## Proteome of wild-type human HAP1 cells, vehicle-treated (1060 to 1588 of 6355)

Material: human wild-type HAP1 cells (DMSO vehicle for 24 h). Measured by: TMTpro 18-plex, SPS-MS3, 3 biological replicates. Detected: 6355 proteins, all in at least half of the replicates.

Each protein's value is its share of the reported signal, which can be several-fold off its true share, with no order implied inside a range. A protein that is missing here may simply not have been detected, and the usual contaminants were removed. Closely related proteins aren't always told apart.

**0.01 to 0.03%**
- L-aminoadipate-semialdehyde dehydrogenase-phosphopantetheinyl transferase (AASDHPPT)
- Alpha-aminoadipic semialdehyde synthase, mitochondrial (AASS)
- ATP-binding cassette sub-family D member 3 (ABCD3)
- Complex I assembly factor ACAD9, mitochondrial (ACAD9)
- Peroxisomal acyl-coenzyme A oxidase 1 (ACOX1)
- Fatty acid CoA ligase Acsl3 (ACSL3)
- ATPase family gene 2 protein homolog A (AFG2A)
- Alkyldihydroxyacetonephosphate synthase, peroxisomal (AGPS)
- GTP:AMP phosphotransferase AK3, mitochondrial (AK3)
- A-kinase anchor protein 9 (AKAP9)
- 4-trimethylaminobutyraldehyde dehydrogenase (ALDH9A1)
- RNA demethylase ALKBH5 (ALKBH5)
- Alkaline phosphatase, tissue-nonspecific isozyme (ALPL)
- Anaphase-promoting complex subunit 1 (ANAPC1)
- Anaphase-promoting complex subunit 5 (ANAPC5)
- Anaphase-promoting complex subunit 7 (ANAPC7)
- Ankyrin-2 (ANK2)
- Rabankyrin-5 (ANKFY1)
- Annexin A11 (ANXA11)
- Annexin A7 (ANXA7)
- AP-2 complex subunit alpha-2 (AP2A2)
- AP-2 complex subunit mu (AP2M1)
- Methylthioribulose-1-phosphate dehydratase (APIP)
- Adipocyte plasma membrane-associated protein (APMAP)
- Adenine phosphoribosyltransferase (APRT)
- ADP-ribosylation factor 4 (ARF4)
- Rho GDP-dissociation inhibitor 1 (ARHGDIA)
- Rho guanine nucleotide exchange factor 1 (ARHGEF1)
- Armadillo repeat-containing protein 6 (ARMC6)
- Set1/Ash2 histone methyltransferase complex subunit ASH2 (ASH2L)
- Isoaspartyl peptidase/L-asparaginase (ASRGL1)
- Endoplasmic reticulum transmembrane helix translocase (ATP13A1)
- V-type proton ATPase subunit B, brain isoform (ATP6V1B2)
- V-type proton ATPase subunit C 1 (ATP6V1C1)
- Ataxin-2 (ATXN2)
- Aurora kinase B (AURKB)
- Large proline-rich protein BAG6 (BAG6)
- Barrier-to-autointegration factor (BANF1)
- Pre-mRNA-splicing factor SPF27 (BCAS2)
- Branched-chain-amino-acid aminotransferase, cytosolic (BCAT1)
- Protein bicaudal D homolog 2 (BICD2)
- Biorientation of chromosomes in cell division protein 1-like 1 (BOD1L1)
- Integrator complex assembly factor BRAT1 (BRAT1)
- Bromodomain-containing protein 4 (BRD4)
- TATA-binding protein-associated factor 172 (BTAF1)
- Mitotic checkpoint serine/threonine-protein kinase BUB1 (BUB1)
- Mitotic checkpoint protein BUB3 (BUB3)
- Leydig cell tumor 10 kDa protein homolog (C19orf53)
- Caldesmon (CALD1)
- Calpain-1 catalytic subunit (CAPN1)
- Calpain-2 catalytic subunit (CAPN2)
- F-actin-capping protein subunit beta (CAPZB)
- Histone-arginine methyltransferase CARM1 (CARM1)
- Catalase (CAT)
- Carbonyl reductase [NADPH] 1 (CBR1)
- Chromobox protein homolog 1 (CBX1)
- PAT complex subunit CCDC47 (CCDC47)
- Cyclin-K (CCNK)
- CD2-associated protein (CD2AP)
- Cell division cycle protein 27 homolog (CDC27)
- Parafibromin (CDC73)
- Protein CDV3 homolog (CDV3)
- Centrosomal protein of 170 kDa (CEP170)
- Cilia- and flagella-associated protein 298 (CFAP298)
- Cofilin-2 (CFL2)
- Chromatin assembly factor 1 subunit A (CHAF1A)
- Chromatin assembly factor 1 subunit B (CHAF1B)
- Chromodomain-helicase-DNA-binding protein 1 (CHD1)
- Chromodomain-helicase-DNA-binding protein 8 (CHD8)
- CLIP-associating protein 1 (CLASP1)
- Carboxymethylenebutenolidase homolog (CMBL)
- Cap-specific mRNA (nucleoside-2'-O-)-methyltransferase 1 (CMTR1)
- Calponin-2 (CNN2)
- CCR4-NOT transcription complex subunit 10 (CNOT10)
- CCR4-NOT transcription complex subunit 2 (CNOT2)
- 2',3'-cyclic-nucleotide 3'-phosphodiesterase (CNP)
- Procollagen galactosyltransferase 1 (COLGALT1)
- COP9 signalosome complex subunit 3 (COPS3)
- COP9 signalosome complex subunit 5 (COPS5)
- COP9 signalosome complex subunit 6 (COPS6)
- Coronin-7 (CORO7)
- Coactosin-like protein (COTL1)
- Cytochrome c oxidase subunit 4 isoform 1, mitochondrial (COX4I1)
- Carboxypeptidase D (CPD)
- Cleavage and polyadenylation specificity factor subunit 3 (CPSF3)
- Carnitine O-palmitoyltransferase 1, liver isoform (CPT1A)
- Carnitine O-palmitoyltransferase 2, mitochondrial (CPT2)
- Probable serine carboxypeptidase CPVL (CPVL)
- Crk-like protein (CRKL)
- Quinone oxidoreductase (CRYZ)
- Casein kinase II subunit beta (CSNK2B)
- Cleavage stimulation factor subunit 3 (CSTF3)
- Cystathionine gamma-lyase (CTH)
- Beta-catenin-like protein 1 (CTNNBL1)
- RNA polymerase-associated protein CTR9 homolog (CTR9)
- Protein CutA (CUTA)
- CWF19-like protein 1 (CWF19L1)
- Coxsackievirus and adenovirus receptor (CXADR)
- NADH-cytochrome b5 reductase 3 (CYB5R3)
- Cytoplasmic FMR1-interacting protein 1 (CYFIP1)
- DAZ-associated protein 1 (DAZAP1)
- DDB1- and CUL4-associated factor 1 (DCAF1)
- DDB1- and CUL4-associated factor 13 (DCAF13)
- Probable ATP-dependent RNA helicase DDX20 (DDX20)
- Probable ATP-dependent RNA helicase DDX41 (DDX41)
- Probable ATP-dependent RNA helicase DDX52 (DDX52)
- ATP-dependent RNA helicase DDX54 (DDX54)
- DNA fragmentation factor subunit alpha (DFFA)
- Probable ATP-dependent RNA helicase DHX37 (DHX37)
- Protein diaphanous homolog 2 (DIAPH2)
- Death-inducer obliterator 1 (DIDO1)
- DnaJ homolog subfamily B member 11 (DNAJB11)
- DnaJ homolog subfamily C member 11 (DNAJC11)
- DnaJ homolog subfamily C member 13 (DNAJC13)
- DnaJ homolog subfamily C member 2 (DNAJC2)
- DnaJ homolog subfamily C member 8 (DNAJC8)
- DnaJ homolog subfamily C member 9 (DNAJC9)
- Deoxynucleotidyltransferase terminal-interacting protein 2 (DNTTIP2)
- Deoxyuridine 5'-triphosphate nucleotidohydrolase, mitochondrial (DUT)
- Nondiscriminating glutamyl-tRNA synthetase EARS2, mitochondrial (EARS2)
- Endothelial differentiation-related factor 1 (EDF1)
- Elongation factor-like GTPase 1 (EFL1)
- EH domain-containing protein 4 (EHD4)
- Eukaryotic translation initiation factor 1A, X-chromosomal (EIF1AX/EIF1AY)
- Interferon-induced, double-stranded RNA-activated protein kinase (EIF2AK2)
- Translation initiation factor eIF2B subunit gamma (EIF2B3)
- Translation initiation factor eIF2B subunit delta (EIF2B4)
- Eukaryotic translation initiation factor 3 subunit K (EIF3K)
- Eukaryotic translation initiation factor 4 gamma 3 (EIF4G3)
- Eukaryotic translation initiation factor 6 (EIF6)
- ELAV-like protein 1 (ELAVL1)
- Elongin-A (ELOA)
- Elongin-B (ELOB)
- Elongator complex protein 2 (ELP2)
- Ribosomal RNA small subunit methyltransferase NEP1 (EMG1)
- Protein enabled homolog (ENAH)
- Band 4.1-like protein 2 (EPB41L2)
- Epidermal growth factor receptor substrate 15-like 1 (EPS15L1)
- ELKS/Rab6-interacting/CAST family member 1 (ERC1)
- ESF1 homolog (ESF1)
- Exosome complex component RRP42 (EXOSC7)
- Exosome complex component RRP45 (EXOSC9)
- Junctional adhesion molecule A (F11R)
- Fatty acid-binding protein 5 (FABP5)
- Acyl-CoA 6-desaturase (FADS2)
- FAS-associated factor 1 (FAF1)
- Constitutive coactivator of PPAR-gamma-like protein 1 (FAM120A)
- Protein FAM136A (FAM136A)
- Protein FAM98B (FAM98B)
- Farnesyl pyrophosphate synthase (FDPS)
- Peptidyl-prolyl cis-trans isomerase FKBP9 (FKBP9)
- Flotillin-1 (FLOT1)
- Flotillin-2 (FLOT2)
- Fibronectin type-III domain-containing protein 3A (FNDC3A)
- Transcriptional repressor p66-alpha (GATAD2A)
- Glutamine amidotransferase-like class 1 domain-containing protein 3, mitochondrial (GATD3)
- Rab GDP dissociation inhibitor alpha (GDI1)
- Gem-associated protein 4 (GEMIN4)
- ATPase GET3 (GET3)
- Glutamine--fructose-6-phosphate aminotransferase [isomerizing] 1 (GFPT1)
- Gamma-glutamyl hydrolase (GGH)
- Cytokine-like nuclear factor N-PAC (GLYR1)
- Nucleolar GTP-binding protein 2 (GNL2)
- Glucosamine 6-phosphate N-acetyltransferase (GNPNAT1)
- Golgi-associated PDZ and coiled-coil motif-containing protein (GOPC)
- G-patch domain and KOW motifs-containing protein (GPKOW)
- Glutathione reductase, mitochondrial (GSR)
- Glutathione synthetase (GSS)
- Transcription initiation factor IIE subunit beta (GTF2E2)
- General transcription factor IIF subunit 1 (GTF2F1)
- General transcription factor IIF subunit 2 (GTF2F2)
- General transcription factor 3C polypeptide 3 (GTF3C3)
- GTP-binding protein 1 (GTPBP1)
- Gametocyte-specific factor 1 (GTSF1)
- Histone H2A.V (H2AZ2/H2AZ1)
- Histone acetyltransferase type B catalytic subunit (HAT1)
- Hepatoma-derived growth factor-related protein 2 (HDGFL2)
- Hepatocyte growth factor-regulated tyrosine kinase substrate (HGS)
- 3-hydroxyisobutyryl-CoA hydrolase, mitochondrial (HIBCH)
- Huntingtin-interacting protein 1 (HIP1)
- High mobility group protein HMG-I/HMG-Y (HMGA1)
- High mobility group protein HMGI-C (HMGA2)
- High mobility group protein B3 (HMGB3)
- Heme oxygenase 2 (HMOX2)
- Heterogeneous nuclear ribonucleoprotein H (HNRNPH1)
- Heterogeneous nuclear ribonucleoprotein H3 (HNRNPH3)
- Hypoxanthine-guanine phosphoribosyltransferase (HPRT1)
- Estradiol 17-beta-dehydrogenase 11 (HSD17B11)
- Very-long-chain 3-oxoacyl-CoA reductase (HSD17B12)
- Hydroxysteroid dehydrogenase-like protein 2 (HSDL2)
- 17S U2 SnRNP complex component HTATSF1 (HTATSF1)
- Huntingtin (HTT)
- Insulin-like growth factor 2 mRNA-binding protein 2 (IGF2BP2)
- Inner centromere protein (INCENP)
- Integrator complex subunit 3 (INTS3)
- Importin-11 (IPO11)
- Integrin beta-1 (ITGB1)
- Inositol 1,4,5-trisphosphate-gated calcium channel ITPR2 (ITPR2)
- Jupiter microtubule associated homolog 2 (JPT2)
- Uncharacterized protein KIAA1671 (KIAA1671)
- Kinesin-like protein KIF15 (KIF15)
- Kinesin heavy chain isoform 5C (KIF5C)
- KIF-binding protein (KIFBP)
- Lysine-rich nucleolar protein 1 (KNOP1)
- Importin subunit alpha-4 (KPNA3)
- Laminin subunit gamma-1 (LAMC1)
- La-related protein 4B (LARP4B)
- Ribosomal biogenesis protein LAS1L (LAS1L)
- LIM and SH3 domain protein 1 (LASP1)
- DNA ligase 1 (LIG1)
- DNA ligase 3 (LIG3)
- Vesicular integral-membrane protein VIP36 (LMAN2)
- LIM domain only protein 7 (LMO7)
- Lysophosphatidylcholine acyltransferase 1 (LPCAT1)
- Leucine-rich repeat-containing protein 47 (LRRC47)
- Leucine-rich repeat flightless-interacting protein 1 (LRRFIP1)
- Large subunit GTPase 1 homolog (LSG1)
- U6 snRNA-associated Sm-like protein LSm4 (LSM4)
- Putative RNA-binding protein Luc7-like 2 (LUC7L2)
- Mitotic spindle assembly checkpoint protein MAD2A (MAD2L1)
- Melanoma-associated antigen D2 (MAGED2)
- Protein mago nashi homolog 2 (MAGOHB/MAGOH)
- Alpha-mannosidase 2C1 (MAN2C1)
- Mesencephalic astrocyte-derived neurotrophic factor (MANF)
- Microtubule-associated protein 1S (MAP1S)
- Dual specificity mitogen-activated protein kinase kinase 2 (MAP2K2)
- Mitogen-activated protein kinase 1 (MAPK1)
- Myristoylated alanine-rich C-kinase substrate (MARCKS)
- Methionine adenosyltransferase 2 subunit beta (MAT2B)
- Mini-chromosome maintenance complex-binding protein (MCMBP)
- Malignant T-cell-amplified sequence 1 (MCTS1)
- NADP-dependent malic enzyme (ME1)
- N(6)-adenosine-methyltransferase catalytic subunit METTL3 (METTL3)
- Mitochondrial intermediate peptidase (MIPEP)
- MMS19 nucleotide excision repair protein homolog (MMS19)
- Methylmalonyl-CoA mutase, mitochondrial (MMUT)
- Mannosyl-oligosaccharide glucosidase (MOGS)
- U3 small nucleolar ribonucleoprotein protein MPP10 (MPHOSPH10)
- Small ribosomal subunit protein mS27 (MRPS27)
- Small ribosomal subunit protein mS31 (MRPS31)
- Small ribosomal subunit protein uS9m (MRPS9)
- Metastasis-associated protein MTA1 (MTA1)
- S-methyl-5'-thioadenosine phosphorylase (MTAP)
- Mitochondrial carrier homolog 2 (MTCH2)
- Bifunctional methylenetetrahydrofolate dehydrogenase/cyclohydrolase, mitochondrial (MTHFD2)
- Poly(A) RNA polymerase, mitochondrial (MTPAP)
- Myelin expression factor 2 (MYEF2)
- Myosin regulatory light chain 12A (MYL12A/MYL12B/MYL9)
- Myosin light polypeptide 6 (MYL6)
- Unconventional myosin-Ic (MYO1C)
- Unconventional myosin-VI (MYO6)
- N-alpha-acetyltransferase 10 (NAA10)
- Nascent polypeptide-associated complex subunit alpha, muscle-specific form (NACA)
- NEDD8-activating enzyme E1 regulatory subunit (NAE1)
- Alpha-soluble NSF attachment protein (NAPA)
- Condensin-2 complex subunit D3 (NCAPD3)
- Kinetochore protein NDC80 homolog (NDC80)
- NADH dehydrogenase [ubiquinone] 1 alpha subcomplex subunit 10, mitochondrial (NDUFA10)
- Cytochrome c oxidase subunit NDUFA4 (NDUFA4)
- NADH dehydrogenase [ubiquinone] 1 beta subcomplex subunit 5, mitochondrial (NDUFB5)
- NADH dehydrogenase [ubiquinone] 1 beta subcomplex subunit 6 (NDUFB6)
- NADH dehydrogenase [ubiquinone] iron-sulfur protein 3, mitochondrial (NDUFS3)
- Cysteine desulfurase (NFS1)
- NHL repeat-containing protein 2 (NHLRC2)
- Protein Niban 2 (NIBAN2)
- MKI67 FHA domain-interacting nucleolar phosphoprotein (NIFK)
- Nipped-B-like protein (NIPBL)
- NF-kappa-B-repressing factor (NKRF)
- Nucleoside diphosphate kinase B (NME2)
- Glycylpeptide N-tetradecanoyltransferase 1 (NMT1)
- Nucleolar complex protein 4 homolog (NOC4L)
- Nucleolar protein 6 (NOL6)
- Nucleolar protein 8 (NOL8)
- Nucleolar protein 16 (NOP16)
- Nucleolar protein 9 (NOP9)
- Nuclear protein localization protein 4 homolog (NPLOC4)
- Histone-lysine N-methyltransferase NSD2 (NSD2)
- Sterol-4-alpha-carboxylate 3-dehydrogenase, decarboxylating (NSDHL)
- NSFL1 cofactor p47 (NSFL1C)
- Nuclear speckle splicing regulatory protein 1 (NSRP1)
- 28S rRNA (cytosine-C(5))-methyltransferase (NSUN5)
- Nuclear ubiquitous casein and cyclin-dependent kinase substrate 1 (NUCKS1)
- NudC domain-containing protein 1 (NUDCD1)
- ADP-sugar pyrophosphatase (NUDT5)
- FMR1-interacting protein NUFIP2 (NUFIP2)
- Nuclear transport factor 2 (NUTF2)
- Nuclear valosin-containing protein-like (NVL)
- Nuclear RNA export factor 1 (NXF1)
- Nucleoredoxin (NXN)
- Ornithine aminotransferase, mitochondrial (OAT)
- Prolyl 3-hydroxylase OGFOD1 (OGFOD1)
- Origin recognition complex subunit 2 (ORC2)
- Origin recognition complex subunit 3 (ORC3)
- Origin recognition complex subunit 4 (ORC4)
- Mitochondrial inner membrane protein OXA1L (OXA1L)
- Serine/threonine-protein kinase OSR1 (OXSR1)
- Prolyl 4-hydroxylase subunit alpha-1 (P4HA1)
- Protein kinase C and casein kinase substrate in neurons protein 2 (PACSIN2)
- RNA polymerase II-associated factor 1 homolog (PAF1)
- Platelet-activating factor acetylhydrolase IB subunit alpha2 (PAFAH1B2)
- Polyadenylate-binding protein-interacting protein 1 (PAIP1)
- p21-activated protein kinase-interacting protein 1 (PAK1IP1)
- Bifunctional 3'-phosphoadenosine 5'-phosphosulfate synthase 1 (PAPSS1)
- Poly(A)-specific ribonuclease PARN (PARN)
- Pre-mRNA cleavage complex 2 protein Pcf11 (PCF11)
- PCI domain-containing protein 2 (PCID2)
- Protein-L-isoaspartate(D-aspartate) O-methyltransferase (PCMT1)
- 28 kDa heat- and acid-stable phosphoprotein (PDAP1)
- PDZ and LIM domain protein 1 (PDLIM1)
- PDZ and LIM domain protein 5 (PDLIM5)
- Sister chromatid cohesion protein PDS5 homolog B (PDS5B)
- Proline-, glutamic acid- and leucine-rich protein 1 (PELP1)
- Prefoldin subunit 2 (PFDN2)
- Prefoldin subunit 5 (PFDN5)
- Glycerol-3-phosphate phosphatase (PGP)
- Phosphatidylinositol-binding clathrin assembly protein (PICALM)
- Phosphatidylinositol transfer protein alpha isoform (PITPNA)
- Serine/threonine-protein kinase N2 (PKN2)
- 1-phosphatidylinositol 4,5-bisphosphate phosphodiesterase beta-3 (PLCB3)
- 1-phosphatidylinositol 4,5-bisphosphate phosphodiesterase delta-1 (PLCD1)
- Procollagen-lysine,2-oxoglutarate 5-dioxygenase 1 (PLOD1)
- Pleiotropic regulator 1 (PLRG1)
- Mitochondrial-processing peptidase subunit beta (PMPCB)
- Pogo transposable element with ZNF domain (POGZ)
- DNA polymerase alpha catalytic subunit (POLA1)
- Polymerase delta-interacting protein 2 (POLDIP2)
- DNA-directed RNA polymerase I subunit RPA2 (POLR1B)
- DNA-directed RNA polymerases I, II, and III subunit RPABC1 (POLR2E)
- DNA-directed RNA polymerase III subunit RPC1 (POLR3A)
- Inorganic pyrophosphatase 2, mitochondrial (PPA2)
- Suppressor of SWI4 1 homolog (PPAN)
- Peptidyl-prolyl cis-trans isomerase F, mitochondrial (PPIF)
- Peptidyl-prolyl cis-trans isomerase G (PPIG)
- Peptidyl-prolyl cis-trans isomerase H (PPIH)
- Serine/threonine-protein phosphatase 1 regulatory subunit 10 (PPP1R10)
- Serine/threonine-protein phosphatase 2A 56 kDa regulatory subunit delta isoform (PPP2R5D)
- Serine/threonine-protein phosphatase 4 regulatory subunit 3A (PPP4R3A)
- Serine/threonine-protein phosphatase 6 catalytic subunit (PPP6C)
- Peptidylprolyl isomerase domain and WD repeat-containing protein 1 (PPWD1)
- Protein regulator of cytokinesis 1 (PRC1)
- Thioredoxin-dependent peroxide reductase, mitochondrial (PRDX3)
- Peroxiredoxin-4 (PRDX4)
- DNA primase large subunit (PRIM2)
- Protein arginine N-methyltransferase 3 (PRMT3)
- U4/U6 small nuclear ribonucleoprotein Prp4 (PRPF4)
- Protein PRRC1 (PRRC1)
- Prosaposin (PSAP)
- Proteasome subunit beta type-2 (PSMB2)
- Proteasome subunit beta type-3 (PSMB3)
- Proteasome subunit beta type-5 (PSMB5)
- Proteasome subunit beta type-7 (PSMB7)
- 26S proteasome non-ATPase regulatory subunit 4 (PSMD4)
- 26S proteasome non-ATPase regulatory subunit 7 (PSMD7)
- Proteasome assembly chaperone 2 (PSMG2)
- Prostaglandin E synthase 2 (PTGES2)
- Prothymosin alpha (PTMA)
- Serine/threonine-protein phosphatase 2A activator (PTPA)
- Tyrosine-protein phosphatase non-receptor type 1 (PTPN1)
- Pseudouridylate synthase 1 homolog (PUS1)
- Periodic tryptophan protein 2 homolog (PWP2)
- Pyrroline-5-carboxylate reductase 1, mitochondrial (PYCR1)
- KH domain-containing RNA-binding protein QKI (QKI)
- Ras-related protein Rab-10 (RAB10)
- Ras-related protein Rab-14 (RAB14)
- Ras-related protein Rab-18 (RAB18)
- Ras-related protein Rab-1A (RAB1A)
- Rab3 GTPase-activating protein catalytic subunit (RAB3GAP1)
- Ras-related protein Rab-8A (RAB8A)
- Rab GTPase-binding effector protein 1 (RABEP1)
- Ras-related C3 botulinum toxin substrate 1 (RAC1/RAC3/RAC2)
- Double-strand-break repair protein rad21 homolog (RAD21)
- mRNA export factor RAE1 (RAE1)
- Ankycorbin (RAI14)
- E3 ubiquitin-protein ligase RBBP6 (RBBP6)
- RNA-binding protein 10 (RBM10)
- RNA-binding protein 15 (RBM15)
- Splicing factor 45 (RBM17)
- Probable RNA-binding protein 19 (RBM19)
- Pre-mRNA-splicing factor RBM22 (RBM22)
- Reticulocalbin-1 (RCN1)
- Replication factor C subunit 3 (RFC3)
- Transforming protein RhoA (RHOA)
- mRNA cap guanine-N(7) methyltransferase (RNMT)
- Rho-associated protein kinase 2 (ROCK2)
- RNA polymerase II-associated protein 3 (RPAP3)
- Large ribosomal subunit protein eL29 (RPL29)
- Large ribosomal subunit protein eL36 (RPL36)
- Large ribosomal subunit protein eL43 (RPL37A)
- Ribosomal protein uL30-like (RPL7L1)
- Ribonuclease P protein subunit p30 (RPP30)
- Regulation of nuclear pre-mRNA domain-containing protein 2 (RPRD2)
- Small ribosomal subunit protein uS11 (RPS14)
- Small ribosomal subunit protein eS26 (RPS26/RPS26P11)
- Ribosomal RNA processing protein 1 homolog A (RRP1)
- U3 small nucleolar RNA-interacting protein 2 (RRP9)
- Ribosome biogenesis regulatory protein homolog (RRS1)
- Remodeling and spacing factor 1 (RSF1)
- Reticulon-4 (RTN4)
- Phosphatidylinositol-3-phosphatase SAC1 (SACM1L)
- Scaffold attachment factor B2 (SAFB2)
- SAP domain-containing ribonucleoprotein (SARNP)
- Protein strawberry notch homolog 1 (SBNO1)
- SR-related and CTD-associated factor 4 (SCAF4)
- Sterol carrier protein 2 (SCP2)
- Protein scribble homolog (SCRIB)
- Secernin-1 (SCRN1)
- N-terminal kinase-like protein (SCYL1)
- Protein SDA1 homolog (SDAD1)
- Succinate dehydrogenase [ubiquinone] iron-sulfur subunit, mitochondrial (SDHB)
- Protein transport protein Sec16A (SEC16A)
- SEC23-interacting protein (SEC23IP)
- Protein transport protein Sec24C (SEC24C)
- Nucleoporin SEH1 (SEH1L)
- Selenide, water dikinase 1 (SEPHS1)
- Serpin B6 (SERPINB6)
- Histone-lysine N-methyltransferase SETDB1 (SETDB1)
- Splicing factor 3A subunit 2 (SF3A2)
- Splicing factor 3B subunit 4 (SF3B4)
- Splicing factor 3B subunit 6 (SF3B6)
- Endophilin-A2 (SH3GL1)
- NAD-dependent protein deacetylase sirtuin-1 (SIRT1)
- Superkiller complex protein 2 (SKIC2)
- Superkiller complex protein 8 (SKIC8)
- Tricarboxylate transport protein, mitochondrial (SLC25A1)
- Mitochondrial 2-oxoglutarate/malate carrier protein (SLC25A11)
- Kanadaptin (SLC4A1AP)
- STE20-like serine/threonine-protein kinase (SLK)
- SWI/SNF-related matrix-associated actin-dependent regulator of chromatin subfamily A containing DEAD/H box 1 (SMARCAD1)
- Structural maintenance of chromosomes protein 5 (SMC5)
- Structural maintenance of chromosomes protein 6 (SMC6)
- U2 small nuclear ribonucleoprotein A' (SNRPA1)
- U2 small nuclear ribonucleoprotein B'' (SNRPB2)
- Sorting nexin-2 (SNX2)
- Sterol O-acyltransferase 1 (SOAT1)
- Superoxide dismutase [Cu-Zn] (SOD1)
- Sperm-associated antigen 5 (SPAG5)
- Signal peptidase complex subunit 2 (SPCS2)
- Spectrin beta chain, non-erythrocytic 2 (SPTBN2)
- Serine palmitoyltransferase 1 (SPTLC1)
- Serine palmitoyltransferase 2 (SPTLC2)
- Sorcin (SRI)
- Signal recognition particle 9 kDa protein (SRP9)
- Signal recognition particle receptor subunit beta (SRPRB)
- Serine/arginine-rich splicing factor 11 (SRSF11)
- Serine/arginine-rich splicing factor 7 (SRSF7)
- Serine/arginine-rich splicing factor 9 (SRSF9)
- Single-stranded DNA-binding protein, mitochondrial (SSBP1)
- Signal transducing adapter molecule 1 (STAM)
- Signal transducer and activator of transcription 1-alpha/beta (STAT1)
- Serine/threonine-protein kinase 26 (STK26)
- Dolichyl-diphosphooligosaccharide--protein glycosyltransferase subunit STT3B (STT3B)
- Activated RNA polymerase II transcriptional coactivator p15 (SUB1)
- Succinate--CoA ligase [ADP-forming] subunit beta, mitochondrial (SUCLA2)
- Small ubiquitin-related modifier 1 (SUMO1/SUMO1P1)
- Switch-associated protein 70 (SWAP70)
- Synapse-associated protein 1 (SYAP1)
- Nesprin-2 (SYNE2)
- Transforming acidic coiled-coil-containing protein 3 (TACC3)
- Threonine--tRNA ligase, mitochondrial (TARS2)
- FAST kinase domain-containing protein 4 (TBRG4)
- Testis-expressed protein 10 (TEX10)
- Tuftelin-interacting protein 11 (TFIP11)
- THO complex subunit 1 (THOC1)
- THO complex subunit 3 (THOC3)
- THO complex subunit 5 (THOC5)
- THUMP domain-containing protein 1 (THUMPD1)
- tRNA (guanine(6)-N(2))-methyltransferase THUMP3 (THUMPD3)
- Mitochondrial import inner membrane translocase subunit TIM50 (TIMM50)
- Thymidine kinase, cytosolic (TK1)
- Transmembrane emp24 domain-containing protein 10 (TMED10)
- Tropomodulin-3 (TMOD3)
- 182 kDa tankyrase-1-binding protein (TNKS1BP1)
- Transportin-2 (TNPO2)
- Mitochondrial import receptor subunit TOM34 (TOMM34)
- Tumor protein D52 (TPD52)
- E3 ubiquitin-protein ligase TRIM33 (TRIM33)
- tRNA (guanine(27)-N(2))-dimethyltransferase (TRMT1L)
- Transformation/transcription domain-associated protein (TRRAP)
- Elongation factor Ts, mitochondrial (TSFM)
- Translin-associated protein X (TSNAX)
- Pre-rRNA-processing protein TSR1 homolog (TSR1)
- Tetratricopeptide repeat protein 1 (TTC1)
- Dual specificity protein kinase TTK (TTK)
- Tubulin alpha-1C chain (TUBA1C)
- Tubulin beta-3 chain (TUBB3)
- Gamma-tubulin complex component 2 (TUBGCP2)
- Thioredoxin domain-containing protein 5 (TXNDC5)
- Thioredoxin-like protein 1 (TXNL1)
- Thymidylate synthase (TYMS)
- Splicing factor U2AF 35 kDa subunit (U2AF1)
- NEDD8-activating enzyme E1 catalytic subunit (UBA3)
- SUMO-conjugating enzyme UBC9 (UBE2I)
- Ubiquitin-conjugating enzyme E2 K (UBE2K)
- NEDD8-conjugating enzyme Ubc12 (UBE2M)
- Ubiquitin-conjugating enzyme E2 S (UBE2S)
- Ubiquitin-conjugating enzyme E2 T (UBE2T)
- Ubiquitin domain-containing protein UBFD1 (UBFD1)
- Ubiquitin carboxyl-terminal hydrolase isozyme L5 (UCHL5)
- E3 UFM1-protein ligase 1 (UFL1)
- Cytochrome b-c1 complex subunit 2, mitochondrial (UQCRC2)
- Ubiquitin carboxyl-terminal hydrolase 15 (USP15)
- Ubiquitin carboxyl-terminal hydrolase 24 (USP24)
- Ubiquitin carboxyl-terminal hydrolase 48 (USP48)
- U3 small nucleolar RNA-associated protein 15 homolog (UTP15)
- U3 small nucleolar RNA-associated protein 18 homolog (UTP18)
- U3 small nucleolar RNA-associated protein 6 homolog (UTP6)
- Utrophin (UTRN)
- Vesicle-associated membrane protein-associated protein B/C (VAPB)
- Protein virilizer homolog (VIRMA)
- Vacuolar protein sorting-associated protein 29 (VPS29)
- WASH complex subunit 5 (WASHC5)
- WW domain-binding protein 11 (WBP11)
- WD repeat-containing protein 46 (WDR46)
- Pre-mRNA-splicing regulator WTAP (WTAP)
- Pre-mRNA-splicing factor SYF1 (XAB2)
- Xaa-Pro aminopeptidase 1 (XPNPEP1)
- Exportin-4 (XPO4)
- 5'-3' exoribonuclease 1 (XRN1)
- Synaptobrevin homolog YKT6 (YKT6)
- ATP-dependent zinc metalloprotease YME1L1 (YME1L1)
- 3'-5' RNA helicase YTHDC2 (YTHDC2)
- 14-3-3 protein gamma (YWHAG)
- Zinc finger CCCH domain-containing protein 11A (ZC3H11A)
- Zinc finger CCCH domain-containing protein 18 (ZC3H18)
- Zinc finger CCHC domain-containing protein 8 (ZCCHC8)
- CAAX prenyl protease 1 homolog (ZMPSTE24)
- E3 ubiquitin-protein ligase ZNF598 (ZNF598)
- Cytoplasmic 60S subunit biogenesis factor ZNF622 (ZNF622)
- Zinc finger Ran-binding domain-containing protein 2 (ZRANB2)